## Isoform of A0A3Q2HYW2, MYG1 exonuclease (MYG1) in Equus caballus

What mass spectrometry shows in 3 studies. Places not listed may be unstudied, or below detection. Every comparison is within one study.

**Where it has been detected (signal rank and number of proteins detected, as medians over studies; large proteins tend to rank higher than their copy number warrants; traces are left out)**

- myofibroblasts	no. 1500 of 3200 (1 study)
- left ventricle	no. 1500 of 2700 (1 study)
- left atrium	no. 1700 of 3100 (1 study)
- right atrium	no. 1700 of 3000 (1 study)
- common digital extensor tendon	no. 2400 of 3800 (1 study)
- superficial digital flexor tendon	no. 2800 of 4600 (1 study)